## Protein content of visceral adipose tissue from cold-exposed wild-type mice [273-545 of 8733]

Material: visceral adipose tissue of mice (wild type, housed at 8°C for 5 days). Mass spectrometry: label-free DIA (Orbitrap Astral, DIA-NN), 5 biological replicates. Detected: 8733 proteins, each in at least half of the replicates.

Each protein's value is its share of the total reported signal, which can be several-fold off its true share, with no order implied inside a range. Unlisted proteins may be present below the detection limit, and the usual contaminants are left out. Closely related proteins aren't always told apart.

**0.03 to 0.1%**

| symbol | accession |
| --- | --- |
| Abcd2 | Q61285 |
| Acaa1a | Q921H8 |
| Acads | Q07417 |
| Acadvl | P50544 |
| Acox1 | Q9R0H0 |
| Actr1a | P61164 |
| Actr3 | Q99JY9 |
| Ahsg | P29699 |
| Ak3 | Q9WTP7 |
| Aldh1a1 | P24549 |
| Aldh9a1 | Q9JLJ2 |
| Anxa3 | O35639 |
| Apoa4 | P06728 |
| Aqp1 | Q02013 |
| Arf5 | P84084 |
| Arpc4 | P59999 |
| Asap1 | Q9QWY8 |
| Atl3 | Q91YH5 |
| Atp5f1c | Q91VR2 |
| Atp5f1e | P56382 |
| Atp6v1a | P50516 |
| C3 | P01027 |
| Ca5b | Q9QZA0 |
| Canx | P35564 |
| Cap1 | P40124 |
| Capn2 | O08529 |
| Cbr1 | P48758 |
| Cct8 | P42932 |
| Ces1c | P23953 |
| Cfp | P11680 |
| Clic4 | Q9QYB1 |
| Cndp2 | Q9D1A2 |
| Cog2 | Q921L5 |
| Col15a1 | O35206 |
| Col6a2 | Q02788 |
| Cotl1 | Q9CQI6 |
| Cox4i1 | P19783 |
| Cyb5a | P56395 |
| Dhdh | Q9DBB8 |
| Dlst | Q9D2G2 |
| Dnpep | Q9Z2W0 |
| Dpysl2 | O08553 |
| Dusp3 | Q9D7X3 |
| Dync1h1 | Q9JHU4 |
| Ehd3 | Q9QXY6 |
| Ehd4 | Q9EQP2 |
| Eif4a3 | Q91VC3 |
| Eif5a | P63242 |
| Epb41l2 | O70318 |
| Esd | Q9R0P3 |
| Fgg | Q8VCM7 |
| Fh | P97807 |
| Fkbp1a | P26883 |
| Gng12 | Q9DAS9 |
| Gng5 | Q80SZ7 |
| Gpt | Q8QZR5 |
| Gsta3 | P30115 |
| Gstm2 | P15626 |
| Gstp1 | P19157 |
| H6pd | Q8CFX1 |
| Hibch | Q8QZS1 |
| Hmgb1 | P63158 |
| Hnrnpa3 | Q8BG05 |
| Hp | Q61646 |
| Ighg1 | P01869 |
| Ilk | O55222 |
| Immt | Q8CAQ8 |
| Inmt | P40936 |
| Iqgap1 | Q9JKF1 |
| Itgb1 | P09055 |
| Ivd | Q9JHI5 |
| Kng1 | O08677 |
| Lamb2 | Q61292 |
| Lamp1 | P11438 |
| Lonp1 | Q8CGK3 |
| Ltc4s | Q60860 |
| Mthfd1 | Q922D8 |
| Ndufa4 | Q62425 |
| Nedd4 | P46935 |
| Nid2 | O88322 |
| Ogdh | Q60597 |
| Oxct1 | Q9D0K2 |
| P03987 | P03987 |
| Park7 | Q99LX0 |
| Pck1 | Q9Z2V4 |
| Pcyox1 | Q9CQF9 |
| Pdha1 | P35486 |
| Phb2 | O35129 |
| Plg | P20918 |
| Por | P37040 |
| Ppp2r1a | Q76MZ3 |
| Prkacb | P68181 |
| Psma4 | Q9R1P0 |
| Psma6 | Q9QUM9 |
| Psma7 | Q9Z2U0 |
| Psmb1 | O09061 |
| Purb | O35295 |
| Q91V76 | Q91V76 |
| Qsox1 | Q8BND5 |
| Rab11b | P46638 |
| Rab7a | P51150 |
| Rack1 | P68040 |
| Ran | P62827 |
| Rhoa | Q9QUI0 |
| Rhoc | Q62159 |
| Rhog | P84096 |
| Rpl10a | P53026 |
| Rplp0 | P14869 |
| Rps10 | P63325 |
| Rps13 | P62301 |
| Rps14 | P62264 |
| Rps16 | P14131 |
| Rps18 | P62270 |
| Rps19 | Q9CZX8 |
| Rps25 | P62852 |
| Rps3 | P62908 |
| Rps3a | P97351 |
| Rps4x | P62702 |
| Rpsa | P14206 |
| Rras | P10833 |
| S100a10 | P08207 |
| S100a11 | P50543 |
| S100a6 | P14069 |
| Sdha | Q8K2B3 |
| Sec23a | Q01405 |
| Selenbp2 | Q63836 |
| Slc1a5 | P51912 |
| Slc27a1 | Q60714 |
| Sod1 | P08228 |
| Sod3 | O09164 |
| Sorbs1 | Q62417 |
| Sord | Q64442 |
| Sucla2 | Q9Z2I9 |
| Suclg1 | Q9WUM5 |
| Tecr | Q9CY27 |
| Tln2 | Q71LX4 |
| Tmem109 | Q3UBX0 |
| Tppp | Q7TQD2 |
| Ube2l3 | P68037 |
| Uqcrc1 | Q9CZ13 |
| Uqcrq | Q9CQ69 |
| Vcp | Q01853 |
| Vdac1 | Q60932 |
| Vdac2 | Q60930 |
| Vps35 | Q9EQH3 |
| Ywhaq | P68254 |

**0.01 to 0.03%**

| gene | accession |
| --- | --- |
| Abhd5 | Q9DBL9 |
| Acat2 | Q8CAY6 |
| Actn3 | O88990 |
| Actr2 | P61161 |
| Adk | P55264 |
| Ahcy | P50247 |
| Aifm2 | Q8BUE4 |
| Aldh3b2 | E9Q3E1 |
| Anxa4 | P97429 |
| Arhgap1 | Q5FWK3 |
| Arpc1b | Q9WV32 |
| Arpc3 | Q9JM76 |
| Arpc5 | Q9CPW4 |
| Art3 | Q8R2G4 |
| Asah1 | Q9WV54 |
| Atp2a2 | O55143 |
| Atp5me | Q06185 |
| Atp5mf | P56135 |
| Bcat2 | O35855 |
| Bpnt1 | Q9Z0S1 |
| Bsg | P18572 |
| Capzb | P47757 |
| Cct4 | P80315 |
| Cct6a | P80317 |
| Cd63 | P41731 |
| Chchd3 | Q9CRB9 |
| Chpt1 | Q8C025 |
| Ckb | Q04447 |
| Cmbl | Q8R1G2 |
| Cmpk1 | Q9DBP5 |
| Cp | Q61147 |
| Csad | Q9DBE0 |
| Cyp2e1 | Q05421 |
| Dstn | Q9R0P5 |
| Etfdh | Q921G7 |
| F13a1 | Q8BH61 |
| Fga | E9PV24 |
| Fhl1 | P97447 |
| Fth1 | P09528 |
| Fus | P56959 |
| Ganab | Q8BHN3 |
| Gatd3 | Q9D172 |
| Gltp | Q9JL62 |
| Gnai1 | B2RSH2 |
| Gnb1 | P62874 |
| Grb14 | Q9JLM9 |
| Grhpr | Q91Z53 |
| Hmgcs2 | P54869 |
| Hnrnpd | Q60668 |
| Hnrnpu | Q8VEK3 |
| Hsd17b10 | O08756 |
| Hspa12a | Q8K0U4 |
| Hspb1 | P14602 |
| Huwe1 | Q7TMY8 |
| Idh3g | P70404 |
| Isoc1 | Q91V64 |
| Itga7 | Q61738 |
| Lage3 | Q9CR70 |
| Lama2 | Q60675 |
| Lap3 | Q9CPY7 |
| Ldhd | Q7TNG8 |
| Lman2 | Q9DBH5 |
| Lpl | P11152 |
| Lrrc59 | Q922Q8 |
| Mccc1 | Q99MR8 |
| Mpc1 | P63030 |
| Mpp1 | P70290 |
| Mtatp8 | P03930 |
| Ncl | P09405 |
| Ndufa13 | Q9ERS2 |
| Ndufb4 | Q9CQC7 |
| Ndufs1 | Q91VD9 |
| Pcbp2 | Q61990 |
| Pcca | Q91ZA3 |
| Pccb | Q99MN9 |
| Pdia4 | P08003 |
| Pdxk | Q8K183 |
| Phb1 | P67778 |
| Plp2 | Q9R1Q7 |
| Pnpla2 | Q8BJ56 |
| Ppa1 | Q9D819 |
| Ppp2cb | P62715 |
| Prep | Q9QUR6 |
| Psmb4 | P99026 |
| Ptpa | P58389 |
| Pygl | Q9ET01 |
| Qdpr | Q8BVI4 |
| Rab14 | Q91V41 |
| Rab2a | P53994 |
| Rab5c | P35278 |
| Rala | P63321 |
| Ranbp1 | P34022 |
| Rnh1 | Q91VI7 |
| Rpl11 | Q9CXW4 |
| Rpl31 | P62900 |
| Rpl5 | P47962 |
| Rpl7 | P14148 |
| Rpn1 | Q91YQ5 |
| Rps2 | P25444 |
| Rps26 | P62855 |
| Rps5 | P97461 |
| Sacm1l | Q9EP69 |
| Samhd1 | Q60710 |
| Sar1b | Q9CQC9 |
| Sdhb | Q9CQA3 |
| Septin2 | P42208 |
| Septin7 | O55131 |
| Septin8 | Q8CHH9 |
| Serpinc1 | P32261 |
| Slc25a10 | Q9QZD8 |
| Slc25a20 | Q9Z2Z6 |
| Snx3 | O70492 |
| Steap4 | Q923B6 |
| Stip1 | Q60864 |
| Tagln2 | Q9WVA4 |
| Tmem120a | Q8C1E7 |
| Tmem205 | Q91XE8 |
| Tns1 | E9Q0S6 |
| Tpr | F6ZDS4 |
| Tubb2a | Q7TMM9 |
| Tufm | Q8BFR5 |
| Ube2v1 | Q9CZY3 |
| Uqcrfs1 | Q9CR68 |
| Vapa | Q9WV55 |
| Vapb | Q9QY76 |
| Xab2 | Q9DCD2 |
| Xdh | Q00519 |